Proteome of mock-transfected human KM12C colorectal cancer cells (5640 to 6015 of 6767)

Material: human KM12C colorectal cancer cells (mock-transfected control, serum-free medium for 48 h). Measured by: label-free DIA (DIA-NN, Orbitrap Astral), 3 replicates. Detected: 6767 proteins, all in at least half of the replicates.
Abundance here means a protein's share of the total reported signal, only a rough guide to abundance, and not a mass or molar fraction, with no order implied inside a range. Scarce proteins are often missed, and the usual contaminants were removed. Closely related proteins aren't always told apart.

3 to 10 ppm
ATP-binding cassette sub-family C member 5 (ABCC5) [O15440]; 1-acylglycerol-3-phosphate O-acyltransferase ABHD5 (ABHD5) [Q8WTS1]; Adrenocortical dysplasia protein homolog (ACD) [Q96AP0]; Activin receptor type-1 (ACVR1) [Q04771]; Adenylate cyclase type 3 (ADCY3) [O60266]; Alcohol dehydrogenase 1C (ADH1C) [P00326]; Afadin (AFDN) [P55196]; Arf-GAP domain and FG repeat-containing protein 2 (AGFG2) [O95081]; Type-1 angiotensin II receptor-associated protein (AGTRAP) [Q6RW13]; Protein AHNAK2 (AHNAK2) [Q8IVF2]; Androgen-induced gene 1 protein (AIG1) [Q9NVV5]; 5-aminolevulinate synthase, non-specific, mitochondrial (ALAS1) [P13196]; Alsin (ALS2) [Q96Q42]; Anaphase-promoting complex subunit 10 (ANAPC10) [Q9UM13]; Protein angel homolog 2 (ANGEL2) [Q5VTE6]; Ankyrin repeat domain-containing protein 11 (ANKRD11) [Q6UB99]; Ankyrin repeat domain-containing protein 39 (ANKRD39) [Q53RE8]; AP-4 complex subunit beta-1 (AP4B1) [Q9Y6B7]; AP-4 complex subunit sigma-1 (AP4S1) [Q9Y587]; AP-5 complex subunit beta-1 (AP5B1) [Q2VPB7]; AP-5 complex subunit mu-1 (AP5M1) [Q9H0R1].
Apolipoprotein E (APOE) [P02649]; Beta-arrestin-2 (ARRB2) [P32121]; ATPase family AAA domain-containing protein 2 (ATAD2) [Q6PL18]; Autophagy-related protein 2 homolog B (ATG2B) [Q96BY7]; Copper transport protein ATOX1 (ATOX1) [O00244]; ATR-interacting protein (ATRIP) [Q8WXE1]; Attractin (ATRN) [O75882]; Beta-secretase 2 (BACE2) [Q9Y5Z0]; BCAS3 microtubule associated cell migration factor (BCAS3) [Q9H6U6]; Biogenesis of lysosome-related organelles complex 1 subunit 4 (BLOC1S4) [Q9NUP1]; Bridge-like lipid transfer protein family member 3B (BLTP3B) [A0JNW5]; BMP-2-inducible protein kinase (BMP2K) [Q9NSY1]; BLOC-1-related complex subunit 5 (BORCS5) [Q969J3]; Breast cancer type 1 susceptibility protein (BRCA1) [P38398]; Bromodomain-containing protein 7 (BRD7) [Q9NPI1]; Transcription factor IIIB 90 kDa subunit (BRF1) [Q92994]; Uncharacterized protein C19orf47 (C19orf47) [Q8N9M1]; UPF0669 protein C6orf120 (C6orf120) [Q7Z4R8]; Caspase activity and apoptosis inhibitor 1 (CAAP1) [Q9H8G2]; Calcium/calmodulin-dependent protein kinase kinase 1 (CAMKK1) [Q8N5S9]; Calmodulin-regulated spectrin-associated protein 2 (CAMSAP2) [Q08AD1].
Caspase-10 (CASP10) [Q92851]; Chromobox protein homolog 1 (CBX1) [P83916]; Chromobox protein homolog 2 (CBX2) [Q14781]; Coiled-coil domain-containing protein 9B (CCDC9B) [Q6ZUT6]; Cyclin-Y-like protein 1 (CCNYL1) [Q8N7R7]; CD81 antigen (CD81) [P60033]; M-phase inducer phosphatase 2 (CDC25B) [P30305]; Cell division cycle-associated protein 7 (CDCA7) [Q9BWT1]; CDK5 regulatory subunit-associated protein 2 (CDK5RAP2) [Q96SN8]; Cerebellar degeneration-related protein 2-like (CDR2L) [Q86X02]; Major centromere autoantigen B (CENPB) [P07199]; Centromere-associated protein E (CENPE) [Q02224]; Centrosome-associated protein CEP250 (CEP250) [Q9BV73]; Centrosome-associated protein 350 (CEP350) [Q5VT06]; Centrosomal protein of 55 kDa (CEP55) [Q53EZ4]; Centrosomal protein of 97 kDa (CEP97) [Q8IW35]; Chondroitin sulfate glucuronyltransferase (CHPF2) [Q9P2E5]; Cytosolic iron-sulfur assembly component 3 (CIAO3) [Q9H6Q4]; C-Maf-inducing protein (CMIP) [Q8IY22]; UMP-CMP kinase 2, mitochondrial (CMPK2) [Q5EBM0]; Cap-specific mRNA (nucleoside-2'-O-)-methyltransferase 2 (CMTR2) [Q8IYT2].
Connector enhancer of kinase suppressor of ras 1 (CNKSR1) [Q969H4]; CCR4-NOT transcription complex subunit 4 (CNOT4) [O95628]; E3 ubiquitin-protein ligase COP1 (COP1) [Q8NHY2]; CREB-binding protein (CREBBP) [Q92793]; CREB-regulated transcription coactivator 1 (CRTC1) [Q6UUV9]; Ketimine reductase mu-crystallin (CRYM) [Q14894]; Cullin-7 (CUL7) [Q14999]; CWF19-like protein 2 (CWF19L2) [Q2TBE0]; Transmembrane ascorbate-dependent reductase CYB561 (CYB561) [P49447]; Cytochrome b5 (CYB5A) [P00167]; Cytochrome b5 reductase 4 (CYB5R4) [Q7L1T6]; Cytoplasmic FMR1-interacting protein 2 (CYFIP2) [Q96F07]; Cysteine and histidine-rich protein 1 (CYHR1) [Q6ZMK1]; Disheveled-associated activator of morphogenesis 1 (DAAM1) [Q9Y4D1]; Discoidin, CUB and LCCL domain-containing protein 1 (DCBLD1) [Q8N8Z6]; m7GpppN-mRNA hydrolase (DCP2) [Q8IU60]; Putative hydrolase DDAH2 (DDAH2) [O95865]; Aromatic-L-amino-acid decarboxylase (DDC) [P20711]; Putative ATP-dependent DNA helicase DDX12 (DDX12P) [Q92771]; Probable ATP-dependent RNA helicase DDX59 (DDX59) [Q5T1V6]; Probable ATP-dependent RNA helicase DDX60 (DDX60) [Q8IY21].
DENN domain-containing protein 4B (DENND4B) [O75064]; Diacylglycerol kinase zeta (DGKZ) [Q13574]; Deoxyguanosine kinase, mitochondrial (DGUOK) [Q16854]; Dehydrodolichyl diphosphate synthase complex subunit DHDDS (DHDDS) [Q86SQ9]; Dehydrogenase/reductase SDR family member 13 (DHRS13) [Q6UX07]; Dehydrogenase/reductase SDR family member 2, mitochondrial (DHRS2) [Q13268]; Diphthine methyl ester synthase (DPH5) [Q9H2P9]; Protein C-mannosyl-transferase DPY19L1 (DPY19L1) [Q2PZI1]; Dysbindin (DTNBP1) [Q96EV8]; Probable E3 ubiquitin-protein ligase DTX2 (DTX2) [Q86UW9]; Cytoplasmic dynein 2 intermediate chain 2 (DYNC2I2) [Q96EX3]; Erythroid differentiation-related factor 1 (EDRF1) [Q3B7T1]; EEF1A lysine methyltransferase 4 (EEF1AKMT4) [P0DPD7]; Protein EFR3 homolog A (EFR3A) [Q14156]; eIF-2-alpha kinase GCN2 (EIF2AK4) [Q9P2K8]; Elongator complex protein 5 (ELP5) [Q8TE02]; DNA excision repair protein ERCC-6 (ERCC6) [Q03468]; Glutamate-rich protein 1 (ERICH1) [Q86X53]; Serine/threonine-protein kinase/endoribonuclease IRE2 (ERN2) [Q76MJ5]; ERO1-like protein beta (ERO1B) [Q86YB8]; Separin (ESPL1) [Q14674].
Fanconi anemia core complex-associated protein 100 (FAAP100) [Q0VG06]; Acyl-CoA (8-3)-desaturase (FADS1) [O60427]; Serine protease FAM111A (FAM111A) [Q96PZ2]; Protein FAM117B (FAM117B) [Q6P1L5]; Protein FAM118B (FAM118B) [Q9BPY3]; Protein FAM204A (FAM204A) [Q9H8W3]; Phenylalanine--tRNA ligase, mitochondrial (FARS2) [O95363]; Fibulin-1 (FBLN1) [P23142]; F-box/LRR-repeat protein 20 (FBXL20) [Q96IG2]; F-box only protein 42 (FBXO42) [Q6P3S6]; IgGFc-binding protein (FCGBP) [Q9Y6R7]; Fucose-1-phosphate guanylyltransferase (FPGT) [O14772]; FAD-linked sulfhydryl oxidase ALR (GFER) [P55789]; Glutaminase liver isoform, mitochondrial (GLS2) [Q9UI32]; GMP reductase 1 (GMPR) [P36959]; Glycerophosphocholine phosphodiesterase GPCPD1 (GPCPD1) [Q9NPB8]; Histone deacetylase 4 (HDAC4) [P56524]; Histone deacetylase 8 (HDAC8) [Q9BY41]; Probable helicase with zinc finger domain (HELZ) [P42694]; Heparan-alpha-glucosaminide N-acetyltransferase (HGSNAT) [Q68CP4]; Holliday junction recognition protein (HJURP) [Q8NCD3].
Homeobox and leucine zipper protein Homez (HOMEZ) [Q8IX15]; Interferon-induced protein with tetratricopeptide repeats 3 (IFIT3) [O14879]; Intraflagellar transport protein 56 (IFT56) [A0AVF1]; Inhibitor of nuclear factor kappa-B kinase subunit beta (IKBKB) [O14920]; Inositol monophosphatase 2 (IMPA2) [O14732]; Innate immunity activator protein (INAVA) [Q3KP66]; INO80 complex subunit E (INO80E) [Q8NBZ0]; Type II inositol 1,4,5-trisphosphate 5-phosphatase (INPP5B) [P32019]; Inositol polyphosphate 5-phosphatase K (INPP5K) [Q9BT40]; Integrator complex subunit 8 (INTS8) [Q75QN2]; Importin-8 (IPO8) [O15397]; Probable E3 ubiquitin-protein ligase IRF2BPL (IRF2BPL) [Q9H1B7]; Josephin-1 (JOSD1) [Q15040]; Transcription factor JunD (JUND) [P17535]; Kalirin (KALRN) [O60229]; KN motif and ankyrin repeat domain-containing protein 1 (KANK1) [Q14678]; KN motif and ankyrin repeat domain-containing protein 2 (KANK2) [Q63ZY3]; Histone acetyltransferase KAT6A (KAT6A) [Q92794]; Kelch repeat and BTB domain-containing protein 6 (KBTBD6) [Q86V97]; E3 ubiquitin-protein ligase KCMF1 (KCMF1) [Q9P0J7]; Keratinocyte differentiation factor 1 (KDF1) [Q8NAX2].
Lysine-specific demethylase 4A (KDM4A) [O75164]; Protein KHNYN (KHNYN) [O15037]; Krueppel-like factor 3 (KLF3) [P57682]; Kelch-like protein 12 (KLHL12) [Q53G59]; Kelch-like protein 42 (KLHL42) [Q9P2K6]; Histone-lysine N-methyltransferase 2D (KMT2D) [O14686]; Lethal(3)malignant brain tumor-like protein 3 (L3MBTL3) [Q96JM7]; Laminin subunit alpha-5 (LAMA5) [O15230]; Lysosome-associated membrane glycoprotein 2 (LAMP2) [P13473]; Tyrosine-protein kinase Lck (LCK) [P06239]; Low density lipoprotein receptor adapter protein 1 (LDLRAP1) [Q5SW96]; Leukocyte receptor cluster member 8 (LENG8) [Q96PV6]; Limb region 1 protein homolog (LMBR1) [Q8WVP7]; Volume-regulated anion channel subunit LRRC8D (LRRC8D) [Q7L1W4]; Volume-regulated anion channel subunit LRRC8E (LRRC8E) [Q6NSJ5]; Leucine-rich repeat and IQ domain-containing protein 3 (LRRIQ3) [A6PVS8]; Transcription factor MafG (MAFG) [O15525]; Membrane-associated guanylate kinase, WW and PDZ domain-containing protein 3 (MAGI3) [Q5TCQ9]; Mucosa-associated lymphoid tissue lymphoma translocation protein 1 (MALT1) [Q9UDY8]; Glycoprotein endo-alpha-1,2-mannosidase (MANEA) [Q5SRI9]; Dual specificity mitogen-activated protein kinase kinase 5 (MAP2K5) [Q13163].
Mitogen-activated protein kinase kinase kinase 6 (MAP3K6) [O95382]; Mitogen-activated protein kinase kinase kinase kinase 3 (MAP4K3) [Q8IVH8]; MAP7 domain-containing protein 1 (MAP7D1) [Q3KQU3]; N6-Methyl-AMP deaminase (MAPDA) [Q6DHV7]; Myc-associated zinc finger protein (MAZ) [P56270]; MBT domain-containing protein 1 (MBTD1) [Q05BQ5]; Midkine (MDK) [P21741]; Mediator of RNA polymerase II transcription subunit 13 (MED13) [Q9UHV7]; MAX gene-associated protein (MGA) [Q8IWI9]; E3 ubiquitin-protein ligase MIB1 (MIB1) [Q86YT6]; Muskelin (MKLN1) [Q9UL63]; MAP kinase-interacting serine/threonine-protein kinase 1 (MKNK1) [Q9BUB5]; Protein MMS22-like (MMS22L) [Q6ZRQ5]; MORF4 family-associated protein 1 (MRFAP1) [Q9Y605]; Small ribosomal subunit protein uS17m (MRPS17) [Q9Y2R5]; Small ribosomal subunit protein mS33 (MRPS33) [Q9Y291]; Myocardin-related transcription factor A (MRTFA) [Q969V6]; MSL complex subunit 3 (MSL3) [Q8N5Y2]; Mitochondrial peptide methionine sulfoxide reductase (MSRA) [Q9UJ68]; NADH-ubiquinone oxidoreductase chain 5 (MT-ND5) [P03915]; Mitochondrial fission regulator 1 (MTFR1) [Q15390].
Metaxin-3 (MTX3) [Q5HYI7]; Myeloid-associated differentiation marker (MYADM) [Q96S97]; Myosin-7B (MYH7B) [A7E2Y1]; Unconventional myosin-Va (MYO5A) [Q9Y4I1]; Serine/threonine-protein kinase Nek3 (NEK3) [P51956]; Serine/threonine-protein kinase Nek4 (NEK4) [P51957]; NFU1 iron-sulfur cluster scaffold homolog, mitochondrial (NFU1) [Q9UMS0]; Transcriptional repressor NF-X1 (NFX1) [Q12986]; Neugrin (NGRN) [Q9NPE2]; NF-kappa-B inhibitor-interacting Ras-like protein 1 (NKIRAS1) [Q9NYS0]; Nucleoside diphosphate kinase, mitochondrial (NME4) [O00746]; Nuclear receptor-binding protein 2 (NRBP2) [Q9NSY0]; Centriole and centriolar satellite protein OFD1 (OFD1) [O75665]; 2-oxoglutarate and iron-dependent oxygenase domain-containing protein 3 (OGFOD3) [Q6PK18]; Calcium release-activated calcium channel protein 1 (ORAI1) [Q96D31]; P2X purinoceptor 4 (P2RX4) [Q99571]; Transmembrane prolyl 4-hydroxylase (P4HTM) [Q9NXG6]; Pantothenate kinase 3 (PANK3) [Q9H999]; Poly(A) polymerase gamma (PAPOLG) [Q9BWT3]; PAX-interacting protein 1 (PAXIP1) [Q6ZW49]; Poly(rC)-binding protein 4 (PCBP4) [P57723].
Protocadherin beta-10 (PCDHB10/PCDHB9) [Q9UN67]; Pericentrin (PCNT) [O95613]; 3',5'-cyclic-AMP phosphodiesterase 4D (PDE4D) [Q08499]; Myomegalin (PDE4DIP) [Q5VU43]; cGMP-specific 3',5'-cyclic phosphodiesterase (PDE5A) [O76074]; Peroxisomal ATPase PEX6 (PEX6) [Q13608]; GPI-N-acetylgalactosamine transferase PGAP4 (PGAP4) [Q9BRR3]; CDP-diacylglycerol--glycerol-3-phosphate 3-phosphatidyltransferase, mitochondrial (PGS1) [Q32NB8]; Phagosome assembly factor 1 (PHAF1) [Q9BSU1]; Pleckstrin homology-like domain family B member 3 (PHLDB3) [Q6NSJ2]; PRKCA-binding protein (PICK1) [Q9NRD5]; Polymeric immunoglobulin receptor (PIGR) [P01833]; PIH1 domain-containing protein 1 (PIH1D1) [Q9NWS0]; Phosphatidylinositol 4-phosphate 3-kinase C2 domain-containing subunit beta (PIK3C2B) [O00750]; Phosphatidylinositol 4,5-bisphosphate 3-kinase catalytic subunit alpha isoform (PIK3CA) [P42336]; Phosphatidylinositol 4,5-bisphosphate 3-kinase catalytic subunit beta isoform (PIK3CB) [P42338]; Cytoplasmic phosphatidylinositol transfer protein 1 (PITPNC1) [Q9UKF7]; Membrane-associated tyrosine- and threonine-specific cdc2-inhibitory kinase (PKMYT1) [Q99640]; 1-phosphatidylinositol 4,5-bisphosphate phosphodiesterase beta-4 (PLCB4) [Q15147]; Pleckstrin homology domain-containing family G member 1 (PLEKHG1) [Q9ULL1]; Pleckstrin homology domain-containing family J member 1 (PLEKHJ1) [Q9NW61].
DNA polymerase epsilon subunit 2 (POLE2) [P56282]; POU domain, class 2, transcription factor 1 (POU2F1) [P14859]; Liprin-beta-2 (PPFIBP2) [Q8ND30]; Apoptosis-stimulating of p53 protein 1 (PPP1R13B) [Q96KQ4]; Serine/threonine-protein phosphatase 2B catalytic subunit beta isoform (PPP3CB) [P16298]; Calcineurin subunit B type 1 (PPP3R1) [P63098]; 5'-AMP-activated protein kinase subunit gamma-2 (PRKAG2) [Q9UGJ0]; Proline-rich protein 12 (PRR12) [Q9ULL5]; PH and SEC7 domain-containing protein 3 (PSD3) [Q9NYI0]; Proteasome assembly chaperone 3 (PSMG3) [Q9BT73]; Proline/serine-rich coiled-coil protein 1 (PSRC1) [Q6PGN9]; Receptor-type tyrosine-protein phosphatase zeta (PTPRZ1) [P23471]; tRNA pseudouridine(38/39) synthase (PUS3) [Q9BZE2]; Pyridine nucleotide-disulfide oxidoreductase domain-containing protein 1 (PYROXD1) [Q8WU10]; Rab-3A-interacting protein (RAB3IP) [Q96QF0]; Cell cycle checkpoint protein RAD17 (RAD17) [O75943]; DNA repair and recombination protein RAD54B (RAD54B) [Q9Y620]; Ras GTPase-activating protein nGAP (RASAL2) [Q9UJF2]; RB1-inducible coiled-coil protein 1 (RB1CC1) [Q8TDY2]; RNA-binding protein with multiple splicing (RBPMS) [Q93062]; RANBP2-like and GRIP domain-containing protein 5/6 (RGPD5) [Q99666].
Rab-interacting lysosomal protein (RILP) [Q96NA2]; Ribosomal oxygenase 1 (RIOX1) [Q9H6W3]; 2-5A-dependent ribonuclease (RNASEL) [Q05823]; E3 ubiquitin-protein ligase RNF170 (RNF170) [Q96K19]; RNA-binding region-containing protein 3 (RNPC3) [Q96LT9]; Inactive tyrosine-protein kinase transmembrane receptor ROR1 (ROR1) [Q01973]; Putative RNA polymerase II subunit B1 CTD phosphatase RPAP2 (RPAP2) [Q8IXW5]; Serine/Arginine-related protein 53 (RSRC1) [Q96IZ7]; RUN and FYVE domain-containing protein 2 (RUFY2) [Q8WXA3]; Sterile alpha motif domain-containing protein 9 (SAMD9) [Q5K651]; Stearoyl-CoA desaturase 5 (SCD5) [Q86SK9]; Scinderin (SCIN) [Q9Y6U3]; Syntenin-2 (SDCBP2) [Q9H190]; Selenocysteine insertion sequence-binding protein 2 (SECISBP2) [Q96T21]; Histone-lysine N-methyltransferase SETDB1 (SETDB1) [Q15047]; Seizure 6-like protein 2 (SEZ6L2) [Q6UXD5]; Shugoshin 2 (SGO2) [Q562F6]; SH2B adapter protein 1 (SH2B1) [Q9NRF2]; SH3 and PX domain-containing protein 2A (SH3PXD2A) [Q5TCZ1]; Protein Shroom3 (SHROOM3) [Q8TF72]; Serine/threonine-protein kinase SIK2 (SIK2) [Q9H0K1].
Signal-induced proliferation-associated 1-like protein 3 (SIPA1L3) [O60292]; NAD-dependent protein deacylase sirtuin-5, mitochondrial (SIRT5) [Q9NXA8]; Apoptosis regulatory protein Siva (SIVA1) [O15304]; SKA complex subunit 1 (SKA1) [Q96BD8]; Ski-like protein (SKIL) [P12757]; Sodium-dependent phosphate transporter 2 (SLC20A2) [Q08357]; ADP/ATP translocase 3 (SLC25A6) [P12236]; Solute carrier family 26 member 6 (SLC26A6) [Q9BXS9]; Sodium-coupled neutral amino acid transporter 7 (SLC38A7) [Q9NVC3]; Solute carrier family 41 member 3 (SLC41A3) [Q96GZ6]; Choline transporter-like protein 3 (SLC44A3) [Q8N4M1]; Electrogenic sodium bicarbonate cotransporter 1 (SLC4A4) [Q9Y6R1]; Sodium/myo-inositol cotransporter (SLC5A3) [P53794]; Pre-mRNA-splicing factor SLU7 (SLU7) [O95391]; Guanine nucleotide exchange protein SMCR8 (SMCR8) [Q8TEV9]; Sorting nexin-13 (SNX13) [Q9Y5W8]; Sorting nexin-29 (SNX29) [Q8TEQ0]; Sortilin-related receptor (SORL1) [Q92673]; Transcription factor Sp3 (SP3) [Q02447]; Spermatogenesis-associated protein 13 (SPATA13) [Q96N96]; Spatacsin (SPG11) [Q96JI7].
Protein SPT2 homolog (SPTY2D1) [Q68D10]; Sulfiredoxin-1 (SRXN1) [Q9BYN0]; Protein phosphatase Slingshot homolog 1 (SSH1) [Q8WYL5]; AMSH-like protease (STAMBPL1) [Q96FJ0]; Syntaxin-binding protein 5 (STXBP5) [Q5T5C0]; SUN domain-containing ossification factor (SUCO) [Q9UBS9]; Suppressor of fused homolog (SUFU) [Q9UMX1]; Sulfotransferase 1A1 (SULT1A1) [P50225]; Nesprin-3 (SYNE3) [Q6ZMZ3]; Antigen peptide transporter 1 (TAP1) [Q03518]; Tapasin-related protein (TAPBPL) [Q9BX59]; 3'-5' RNA nuclease TATDN2 (TATDN2) [Q93075]; TBC1 domain family member 12 (TBC1D12) [O60347]; TBC1 domain family member 2A (TBC1D2) [Q9BYX2]; F-box-like/WD repeat-containing protein TBL1X (TBL1X) [O60907]; TATA box-binding protein-like 1 (TBPL1) [P62380]; Transcription factor E2-alpha (TCF3) [P15923]; Testis-expressed protein 2 (TEX2) [Q8IWB9]; Transcription factor E3 (TFE3) [P19532]; 52 kDa repressor of the inhibitor of the protein kinase (THAP12) [O43422]; Mitochondrial import inner membrane translocase subunit Tim17-B (TIMM17B) [O60830].
Mitochondrial import inner membrane translocase subunit Tim8 B (TIMM8B) [Q9Y5J9]; Tubulointerstitial nephritis antigen-like (TINAGL1) [Q9GZM7]; TLE family member 5 (TLE5) [Q08117]; Transmembrane channel-like protein 5 (TMC5) [Q6UXY8]; Transmembrane protein 131 (TMEM131) [Q92545]; Transmembrane protein 242 (TMEM242) [Q9NWH2]; Transmembrane protein 248 (TMEM248) [Q9NWD8]; DGAT1/2-independent enzyme synthesizing storage lipids (TMEM68) [Q96MH6]; Transmembrane protein 94 (TMEM94) [Q12767]; Tropomodulin-2 (TMOD2) [Q9NZR1]; Thiol S-methyltransferase TMT1A (TMT1A) [Q9H8H3]; Tumor necrosis factor alpha-induced protein 8 (TNFAIP8) [O95379]; Tumor necrosis factor receptor superfamily member 10A (TNFRSF10A) [O00220]; Trinucleotide repeat-containing gene 6A protein (TNRC6A) [Q8NDV7]; Protein Tob2 (TOB2) [Q14106]; DNA topoisomerase 3-alpha (TOP3A) [Q13472]; TNF receptor-associated factor 5 (TRAF5) [O00463]; TNF receptor-associated factor 6 (TRAF6) [Q9Y4K3]; Trafficking protein particle complex subunit 14 (TRAPPC14) [Q8WVR3]; tRNA (adenine(58)-N(1))-methyltransferase catalytic subunit TRMT61A (TRMT61A) [Q96FX7]; Tastin (TROAP) [Q12815].
Zinc finger transcription factor Trps1 (TRPS1) [Q9UHF7]; TSC22 domain family protein 2 (TSC22D2) [O75157]; Tetraspanin-15 (TSPAN15) [O95858]; Testis-specific Y-encoded-like protein 2 (TSPYL2) [Q9H2G4]; Tetratricopeptide repeat protein 17 (TTC17) [Q96AE7]; Transcription termination factor 1 (TTF1) [Q15361]; Alpha-tocopherol transfer protein-like (TTPAL) [Q9BTX7]; Tubulin epsilon chain (TUBE1) [Q9UJT0]; Gamma-tubulin complex component 6 (TUBGCP6) [Q96RT7]; Tuftelin (TUFT1) [Q9NNX1]; Thioredoxin-like protein 4B (TXNL4B) [Q9NX01]; Thioredoxin reductase 3 (TXNRD3) [Q86VQ6]; Thymidine phosphorylase (TYMP) [P19971]; Peroxisomal leader peptide-processing protease (TYSND1) [Q2T9J0]; Ubiquitin-protein ligase E3B (UBE3B) [Q7Z3V4]; Ubiquitin-like protein 7 (UBL7) [Q96S82]; Ubinuclein-1 (UBN1) [Q9NPG3]; Ubiquitin carboxyl-terminal hydrolase isozyme L3 (UCHL3) [P15374]; Ufm1-specific protease 2 (UFSP2) [Q9NUQ7]; RING finger protein unkempt homolog (UNK) [Q9C0B0]; Vezatin (VEZT) [Q9HBM0].
Transcription cofactor vestigial-like protein 4 (VGLL4) [Q14135]; Intermembrane lipid transfer protein VPS13D (VPS13D) [Q5THJ4]; Vacuolar protein sorting-associated protein 26B (VPS26B) [Q4G0F5]; Vacuolar protein sorting-associated protein 41 homolog (VPS41) [P49754]; Actin-binding protein WASF1 (WASF1) [Q92558]; WD repeat and FYVE domain-containing protein 3 (WDFY3) [Q8IZQ1]; WD repeat-containing protein 47 (WDR47) [O94967]; GATOR2 complex protein WDR59 (WDR59) [Q6PJI9]; WD repeat-containing protein 62 (WDR62) [O43379]; WD repeat domain-containing protein 83 (WDR83) [Q9BRX9]; Zinc finger and BTB domain-containing protein 1 (ZBTB1) [Q9Y2K1]; Palmitoyltransferase ZDHHC6 (ZDHHC6) [Q9H6R6]; Zinc finger C3H1 domain-containing protein (ZFC3H1) [O60293]; Zinc fingers and homeoboxes protein 1 (ZHX1) [Q9UKY1]; Zinc finger protein 800 (ZNF800) [Q2TB10]; Zinc finger protein 93 (ZNF93) [P35789]; NFX1-type zinc finger-containing protein 1 (ZNFX1) [Q9P2E3]; Zinc finger SWIM domain-containing protein 8 (ZSWIM8) [A7E2V4]; Protein zyg-11 homolog B (ZYG11B) [Q9C0D3].